Ghdc – GH3 domain containing in Rattus norvegicus

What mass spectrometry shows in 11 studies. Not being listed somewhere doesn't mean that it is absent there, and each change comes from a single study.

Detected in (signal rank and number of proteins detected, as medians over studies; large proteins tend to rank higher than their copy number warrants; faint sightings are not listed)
• R28 cells: #2400 of 4200 (1 study)
• frontal cortex: #3000 of 6700 (1 study)
• INS-1E cells: #3900 of 10000 (1 study)
• neurointermediate lobe of pituitary: #3700 of 7400 (2 studies, 3400 to 4000)
• INS-1 cells: #3300 of 5000 (1 study)
• cultured neuronal cells: #4100 of 6300 (1 study)
• NR8383 cells: #4100 of 6000 (1 study)
• spinal cord: #4600 of 7100 (1 study)
• heart: #4700 of 6700 (1 study)

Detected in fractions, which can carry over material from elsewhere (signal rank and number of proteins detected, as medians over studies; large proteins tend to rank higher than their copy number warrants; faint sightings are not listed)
• INS-1E cells, membranes: #1800 of 9300 (1 study)

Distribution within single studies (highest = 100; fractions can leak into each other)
• fractions of INS-1E cells: membranes 100, whole 36, nucleus 15

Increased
• angiotumoroids of primary rat breast tumor cells co-cultured with adipose-derived microvascular fragments in low-attachment culture vs spheroids of rat adipose-derived microvascular fragments grown in low-attachment culture | angiotumoroid (tumor cells plus microvascular fragments) vs microvascular fragment spheroid | 2.6-fold (n=4)

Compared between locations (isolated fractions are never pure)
• Rattus norvegicus INS-1E cells | membrane fraction vs total lysate | 2.3-fold higher (n=3)
• Rattus norvegicus INS-1E cells | nucleus vs total lysate | 2.5-fold lower (n=3)